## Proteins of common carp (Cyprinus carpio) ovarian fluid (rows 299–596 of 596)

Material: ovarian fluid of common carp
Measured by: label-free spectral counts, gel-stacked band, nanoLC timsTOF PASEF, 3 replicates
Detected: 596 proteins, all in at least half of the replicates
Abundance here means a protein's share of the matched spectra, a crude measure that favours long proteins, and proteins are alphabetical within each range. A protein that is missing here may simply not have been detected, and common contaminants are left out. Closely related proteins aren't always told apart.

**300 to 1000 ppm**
XP_018918299.1 – proteasome subunit alpha type-7-like
XP_018918437.1 – zona pellucida sperm-binding protein 4-like
XP_018919597.1 – LOW QUALITY PROTEIN: platelet-derived growth factor receptor beta-like
XP_018921659.1 – mannan-binding lectin serine protease 2-like
XP_018921961.1 – filamin-A-like
XP_018922287.1 – lipocalin-like
XP_018923188.1 – ubiquitin carboxyl-terminal hydrolase isozyme L1-like
XP_018923510.1 – uncharacterized protein LOC109050322
XP_018923770.1 – complement receptor type 2-like
XP_018924806.1 – fetuin-B-like isoform X1
XP_018925138.1 – phospholipid transfer protein-like
XP_018925457.1 – zona pellucida sperm-binding protein 3-like
XP_018925508.1 – transthyretin-like
XP_018926910.1 – LOW QUALITY PROTEIN: poliovirus receptor homolog
XP_018928885.1 – alpha-2-antiplasmin-like
XP_018929391.1 – dipeptidyl peptidase 3-like
XP_018931132.1 – basal cell adhesion molecule-like
XP_018931182.1 – basal cell adhesion molecule-like
XP_018931790.1 – antihemorrhagic factor cHLP-B-like isoform X1
XP_018932062.1 – cell adhesion molecule 4-like
XP_018932065.1 – complement factor H-like
XP_018932338.1 – tyrosine-protein phosphatase non-receptor type substrate 1-like
XP_018932837.1 – mannosyl-oligosaccharide 1,2-alpha-mannosidase IA-like, partial
XP_018933427.1 – creatine kinase M-type isoform X1
XP_018933755.1 – extracellular matrix protein 1-like
XP_018933871.1 – uncharacterized protein LOC109061202
XP_018935232.1 – cathepsin E-A-like
XP_018935310.1 – very low-density lipoprotein receptor-like isoform X1
XP_018935564.1 – vascular cell adhesion protein 1-like
XP_018935645.1 – cystatin-like
XP_018936638.1 – LOW QUALITY PROTEIN: leukotriene A-4 hydrolase-like
XP_018936733.1 – transketolase-like
XP_018936829.1 – cystatin
XP_018937789.1 – protein AMBP-like
XP_018939093.1 – 14-3-3 protein beta/alpha-A-like isoform X1
XP_018940253.1 – proteasome subunit beta type-5-like
XP_018941485.1 – complement C1q subcomponent subunit A-like
XP_018941708.1 – vitelline membrane outer layer protein 1-like
XP_018943137.1 – LOW QUALITY PROTEIN: elongation factor 1-gamma-like
XP_018943138.1 – fibrinogen-like protein 1
XP_018944388.1 – procollagen galactosyltransferase 1 isoform X1
XP_018945061.1 – metalloproteinase inhibitor 2-like
XP_018945185.1 – LOW QUALITY PROTEIN: fructose-bisphosphate aldolase B-like
XP_018945783.1 – 14-3-3 protein beta/alpha-A-like
XP_018946516.1 – uncharacterized protein LOC109074978
XP_018947269.1 – zona pellucida sperm-binding protein 4-like
XP_018947434.1 – 78 kDa glucose-regulated protein-like
XP_018949845.1 – myosin-9-like isoform X1
XP_018950426.1 – scavenger receptor cysteine-rich type 1 protein M130-like, partial
XP_018950565.1 – neutral alpha-glucosidase AB-like
XP_018951619.1 – protein disulfide-isomerase-like, partial
XP_018953415.1 – cathepsin L1-like
XP_018953600.1 – carboxypeptidase D-like
XP_018955010.1 – SLAM family member 9-like
XP_018956498.1 – zona pellucida sperm-binding protein 3-like
XP_018957571.1 – uncharacterized protein LOC109087831
XP_018962356.1 – coagulation factor XIII A chain-like isoform X1
XP_018963719.1 – neurogenic locus notch homolog protein 2-like, partial
XP_018964252.1 – phosphotriesterase-related protein
XP_018965049.1 – leukocyte elastase inhibitor-like
XP_018965652.1 – uncharacterized protein LOC109096506
XP_018966428.1 – L-cystatin-like
XP_018966524.1 – dystroglycan-like
XP_018966726.1 – LOW QUALITY PROTEIN: vitamin K-dependent protein S-like
XP_018966785.1 – cadherin-2
XP_018966946.1 – myoglobin
XP_018968741.1 – procollagen-lysine,2-oxoglutarate 5-dioxygenase 2
XP_018970433.1 – LOW QUALITY PROTEIN: angiotensin-converting enzyme 2-like
XP_018971845.1 – ladderlectin-like
XP_018972501.1 – LOW QUALITY PROTEIN: phosphoglucomutase-2-like
XP_018974790.1 – trypsin-2-like isoform X1
XP_018975069.1 – cystatin-like
XP_018975307.1 – glyceraldehyde-3-phosphate dehydrogenase-like
XP_018976431.1 – pancreatic alpha-amylase-like
XP_018976583.1 – glycogen phosphorylase, brain form-like
XP_018976745.1 – multiple inositol polyphosphate phosphatase 1-like
XP_018978974.1 – heat shock protein HSP 90-beta
XP_018979075.1 – contactin-2-like
XP_018979403.1 – LOW QUALITY PROTEIN: ubiquitin-like modifier-activating enzyme 1
XP_018979670.1 – ubiquitin-like modifier-activating enzyme 1
XP_018979830.1 – interleukin-27 subunit beta-like
XP_018981223.1 – 14-3-3 protein zeta/delta-like
XP_018981626.1 – zona pellucida sperm-binding protein 4-like
XP_018981847.1 – uncharacterized protein LOC109113498
XP_018981903.1 – LOW QUALITY PROTEIN: thrombospondin-1-like
XP_018982028.1 – apolipoprotein B-100-like isoform X1

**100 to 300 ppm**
XP_018918492.1 – LOW QUALITY PROTEIN: agrin-like
XP_018918798.1 – neurotoxin 3FTx-RI-like
XP_018918957.1 – argininosuccinate lyase
XP_018919113.1 – uncharacterized protein LOC109045758, partial
XP_018919218.1 – vitronectin-like
XP_018919517.1 – transitional endoplasmic reticulum ATPase-like
XP_018919665.1 – beta-microseminoprotein-like
XP_018919927.1 – tropomyosin alpha-4 chain isoform X2
XP_018921018.1 – vascular cell adhesion protein 1-like
XP_018921230.1 – serine/threonine-protein phosphatase 2A catalytic subunit alpha isoform
XP_018921343.1 – peptidase inhibitor 16-like
XP_018921618.1 – low-density lipoprotein receptor-related protein 1-like
XP_018921847.1 – tubulin alpha-1A chain
XP_018921937.1 – filamin-A-like
XP_018922408.1 – uncharacterized protein LOC109049162
XP_018922734.1 – insulin-like growth factor-binding protein complex acid labile subunit
XP_018922761.1 – serum amyloid P-component-like isoform X1
XP_018923492.1 – echinoderm microtubule-associated protein-like 2
XP_018923499.1 – LOW QUALITY PROTEIN: cadherin-1-like
XP_018923659.1 – lysozyme g-like isoform X1
XP_018923685.1 – phosphatidylcholine-sterol acyltransferase isoform X1
XP_018923929.1 – LOW QUALITY PROTEIN: KDEL motif-containing protein 2
XP_018924255.1 – olfactomedin-4-like
XP_018924309.1 – proteasome subunit alpha type-1 isoform X1
XP_018924718.1 – LOW QUALITY PROTEIN: fibronectin-like, partial
XP_018924915.1 – LOW QUALITY PROTEIN: protein LEG1 homolog
XP_018924976.1 – LOW QUALITY PROTEIN: desmocollin-3-like
XP_018925109.1 – hephaestin-like protein 1
XP_018925167.1 – phospholipid transfer protein-like, partial
XP_018925313.1 – coagulation factor IX-like
XP_018925412.1 – complement factor B-like isoform X1
XP_018925692.1 – granulins-like isoform X1
XP_018925886.1 – LOW QUALITY PROTEIN: thrombospondin-2-like
XP_018926085.1 – integrin alpha-E-like
XP_018926314.1 – uncharacterized protein LOC109053368
XP_018926545.1 – LOW QUALITY PROTEIN: heat shock protein HSP 90-alpha-like
XP_018926561.1 – WD repeat-containing protein 1-like, partial
XP_018927806.1 – CD48 antigen-like
XP_018927913.1 – beta-2-microglobulin
XP_018928027.1 – LOW QUALITY PROTEIN: basement membrane-specific heparan sulfate proteoglycan core protein-like
XP_018928143.1 – ras-related protein Rab-7a-like
XP_018928238.1 – LOW QUALITY PROTEIN: aspartyl aminopeptidase-like
XP_018928437.1 – immunoglobulin lambda-like polypeptide 5
XP_018928454.1 – tubulin beta-1 chain-like
XP_018929015.1 – intercellular adhesion molecule 4
XP_018929461.1 – fascin-like
XP_018929569.1 – basement membrane-specific heparan sulfate proteoglycan core protein-like isoform X1
XP_018929836.1 – LOW QUALITY PROTEIN: sodium-dependent neutral amino acid transporter B(0)AT3-like
XP_018930263.1 – mesencephalic astrocyte-derived neurotrophic factor-like
XP_018930702.1 – LOW QUALITY PROTEIN: desmoglein-3-like
XP_018930787.1 – SLAM family member 5-like, partial
XP_018931136.1 – ladderlectin-like, partial
XP_018931496.1 – protein arginine N-methyltransferase 1-B
XP_018931722.1 – zona pellucida sperm-binding protein 3-like
XP_018931909.1 – guanine nucleotide-binding protein G(I)/G(S)/G(T) subunit beta-1
XP_018932102.1 – E-selectin-like isoform X1
XP_018932311.1 – H-2 class I histocompatibility antigen, Q10 alpha chain-like isoform X1
XP_018932462.1 – vitelline membrane outer layer protein 1-like
XP_018933022.1 – titin-like
XP_018934867.1 – uncharacterized protein LOC109062232 isoform X1
XP_018934959.1 – L-lactate dehydrogenase A chain-like
XP_018935529.1 – lipocalin-like isoform X1
XP_018935837.1 – sucrase-isomaltase, intestinal-like
XP_018935917.1 – 40S ribosomal protein S3-like
XP_018935940.1 – LOW QUALITY PROTEIN: filamin-B-like
XP_018935959.1 – tissue factor pathway inhibitor-like
XP_018936313.1 – pyruvate kinase PKM-like
XP_018936476.1 – 2',3'-cyclic-nucleotide 3'-phosphodiesterase-like, partial
XP_018936992.1 – proteasome subunit alpha type-2-like
XP_018937069.1 – zona pellucida sperm-binding protein 3-like
XP_018937214.1 – coagulation factor X-like
XP_018937216.1 – coagulation factor VII-like
XP_018937603.1 – discoidin, CUB and LCCL domain-containing protein 1-like isoform X1
XP_018937664.1 – alpha-2-HS-glycoprotein-like
XP_018937772.1 – lactadherin-like
XP_018938198.1 – tumor necrosis factor receptor superfamily member 14-like isoform X1
XP_018938327.1 – uncharacterized protein LOC109065776
XP_018938655.1 – inorganic pyrophosphatase-like
XP_018938775.1 – glutathione peroxidase 3-like
XP_018938902.1 – cytosolic non-specific dipeptidase-like
XP_018938908.1 – zona pellucida sperm-binding protein 3-like
XP_018939207.1 – leucine-rich repeat flightless-interacting protein 2-like isoform X17
XP_018939891.1 – LOW QUALITY PROTEIN: papilin-like
XP_018939919.1 – programmed cell death 6-interacting protein-like isoform X1
XP_018940001.1 – adenylyl cyclase-associated protein 1-like
XP_018941039.1 – intercellular adhesion molecule 1-like
XP_018941657.1 – uncharacterized protein LOC109069484
XP_018942209.1 – LOW QUALITY PROTEIN: fibronectin-like
XP_018942398.1 – renin-like
XP_018943026.1 – glypican-1-like, partial
XP_018943219.1 – LOW QUALITY PROTEIN: phospholipid hydroperoxide glutathione peroxidase, mitochondrial-like
XP_018943256.1 – galactose-specific lectin nattectin-like
XP_018943633.1 – C-type mannose receptor 2-like
XP_018944291.1 – glucose-6-phosphate isomerase
XP_018944392.1 – complement C3-like
XP_018944880.1 – elongation factor 1-alpha 2-like
XP_018945007.1 – procollagen C-endopeptidase enhancer 2-like isoform X1
XP_018945225.1 – plastin-3-like
XP_018946077.1 – apolipoprotein A-I-like
XP_018946264.1 – protein disulfide-isomerase A4
XP_018946266.1 – keratin, type II cytoskeletal 8
XP_018946377.1 – 14-3-3 protein beta/alpha-A-like
XP_018946456.1 – uncharacterized protein LOC109074914
XP_018947104.1 – scavenger receptor cysteine-rich type 1 protein M130-like, partial
XP_018947943.1 – proline-rich extensin-like protein EPR1
XP_018948034.1 – tyrosine-protein kinase receptor Tie-1-like isoform X1
XP_018948644.1 – LOW QUALITY PROTEIN: semaphorin-4A-like
XP_018949135.1 – uncharacterized protein LOC109078284 isoform X1
XP_018949417.1 – cerebellin-2-like
XP_018949419.1 – mannose-binding protein C-like
XP_018949425.1 – fibrinogen alpha chain-like
XP_018949757.1 – alpha-2-macroglobulin-like protein 1
XP_018949967.1 – deleted in malignant brain tumors 1 protein-like, partial
XP_018950445.1 – rho GDP-dissociation inhibitor 2-like
XP_018950497.1 – leukocyte elastase inhibitor A-like
XP_018950857.1 – flocculation protein FLO11-like, partial
XP_018951101.1 – SLAM family member 9-like
XP_018951566.1 – periostin-like
XP_018951758.1 – apolipoprotein D-like
XP_018952603.1 – plastin-3-like
XP_018953653.1 – uncharacterized protein LOC109083305
XP_018954122.1 – LOW QUALITY PROTEIN: leucine-rich alpha-2-glycoprotein-like
XP_018954284.1 – hemoglobin subunit beta-like
XP_018954299.1 – uncharacterized protein LOC109084035
XP_018954384.1 – creatine kinase M-type
XP_018954614.1 – proteasome subunit beta type-7 isoform X1
XP_018954726.1 – clusterin-like isoform X1
XP_018954778.1 – amyloid-like protein 2, partial
XP_018954905.1 – metalloproteinase inhibitor 2-like
XP_018955497.1 – EGF-containing fibulin-like extracellular matrix protein 1
XP_018955924.1 – platelet-derived growth factor receptor beta-like
XP_018956755.1 – profilin-1-like
XP_018957514.1 – pentraxin-related protein PTX3-like
XP_018957715.1 – ubiquitin carboxyl-terminal hydrolase isozyme L3-like
XP_018958541.1 – tumor necrosis factor receptor superfamily member 26-like
XP_018959471.1 – uncharacterized protein LOC109090069
XP_018959845.1 – glutathione S-transferase P-like
XP_018960667.1 – proteasome subunit beta type-1
XP_018960961.1 – protein disulfide-isomerase A3-like
XP_018961474.1 – alpha-actinin-1 isoform X1
XP_018962177.1 – ubiquitin carboxyl-terminal hydrolase isozyme L1-like isoform X1
XP_018962585.1 – intelectin-like
XP_018963712.1 – LOW QUALITY PROTEIN: platelet endothelial aggregation receptor 1-like
XP_018964111.1 – receptor-type tyrosine-protein phosphatase gamma-like
XP_018964253.1 – LOW QUALITY PROTEIN: receptor-type tyrosine-protein phosphatase F-like
XP_018964465.1 – pentraxin fusion protein-like
XP_018965154.1 – probable serpin E3
XP_018965738.1 – follistatin-related protein 1-like isoform X1
XP_018966236.1 – parvalbumin beta-like
XP_018966331.1 – inhibin alpha chain
XP_018966416.1 – uncharacterized protein LOC109097245 isoform X1
XP_018966489.1 – zona pellucida sperm-binding protein 4-like
XP_018966787.1 – LOW QUALITY PROTEIN: cadherin-2-like, partial
XP_018966881.1 – protein AMBP-like
XP_018967884.1 – collagen alpha-1(VI) chain isoform X1
XP_018969425.1 – neutral and basic amino acid transport protein rBAT-like
XP_018969521.1 – calpain-2 catalytic subunit-like
XP_018970771.1 – LOW QUALITY PROTEIN: fish-egg lectin-like
XP_018970827.1 – glucose-6-phosphate isomerase-like
XP_018971017.1 – cofilin-2-like
XP_018971237.1 – cystatin-B-like
XP_018972169.1 – 14-3-3 protein epsilon-like isoform X1
XP_018973003.1 – inter-alpha-trypsin inhibitor heavy chain H3-like
XP_018973482.1 – hemoglobin subunit alpha-like
XP_018973483.1 – hemoglobin subunit alpha
XP_018973494.1 – sodium-coupled monocarboxylate transporter 1
XP_018974198.1 – 3-hydroxyanthranilate 3,4-dioxygenase
XP_018974496.1 – cathepsin D
XP_018974506.1 – LOW QUALITY PROTEIN: cathepsin D-like
XP_018974845.1 – 14-3-3 protein beta/alpha-B
XP_018975084.1 – collagen alpha-6(VI) chain-like
XP_018975163.1 – fatty acid-binding protein, adipocyte-like
XP_018975532.1 – LOW QUALITY PROTEIN: extracellular superoxide dismutase
XP_018975663.1 – proteasome subunit alpha type-3
XP_018976054.1 – metalloproteinase inhibitor 3-like
XP_018976347.1 – beta,beta-carotene 15,15'-dioxygenase-like
XP_018976834.1 – zona pellucida sperm-binding protein 3-like
XP_018977146.1 – uncharacterized protein LOC109108448
XP_018977883.1 – lysozyme g-like
XP_018978490.1 – xaa-Pro dipeptidase-like
XP_018978584.1 – acidic mammalian chitinase-like
XP_018978702.1 – LOW QUALITY PROTEIN: WD repeat-containing protein 1
XP_018978968.1 – probable ATP-dependent RNA helicase DDX6
XP_018979222.1 – LOW QUALITY PROTEIN: HHIP-like protein 1
XP_018979562.1 – tropomyosin alpha-3 chain-like isoform X4
XP_018980283.1 – adenylyl cyclase-associated protein 1-like
XP_018980964.1 – zona pellucida sperm-binding protein 3-like
XP_018981156.1 – tumor necrosis factor-like isoform X1
XP_018981187.1 – LOW QUALITY PROTEIN: platelet-derived growth factor receptor alpha-like
XP_018981935.1 – UPF0160 protein MYG1, mitochondrial-like
XP_018981999.1 – zona pellucida sperm-binding protein 2-like
XP_018982171.1 – trehalase

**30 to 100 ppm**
XP_018919142.1 – galectin-6-like
XP_018927670.1 – zinc metalloproteinase nas-14-like
XP_018928962.1 – low-density lipoprotein receptor-related protein 6-like
XP_018930832.1 – proteasome subunit alpha type-4 isoform X1
XP_018933581.1 – aspartate aminotransferase, cytoplasmic-like isoform X1
XP_018935520.1 – zona pellucida sperm-binding protein 3-like isoform X1
XP_018935729.1 – complement C1q-like protein 4
XP_018938968.1 – peroxiredoxin-4-like
XP_018956374.1 – uncharacterized protein LOC109086476
XP_018958218.1 – delta-aminolevulinic acid dehydratase
XP_018959776.1 – calreticulin-like
XP_018962745.1 – 14-3-3 protein epsilon-like
XP_018963542.1 – prostaglandin reductase 1-like isoform X1
XP_018963776.1 – hyaluronan-binding protein 2-like
XP_018967072.1 – superoxide dismutase
XP_018969121.1 – carboxypeptidase N catalytic chain
XP_018975193.1 – complement C3-like isoform X1
XP_018975946.1 – proteasome subunit beta type-4-like
XP_018976247.1 – bifunctional epoxide hydrolase 2-like
XP_018976990.1 – epididymal secretory protein E1-like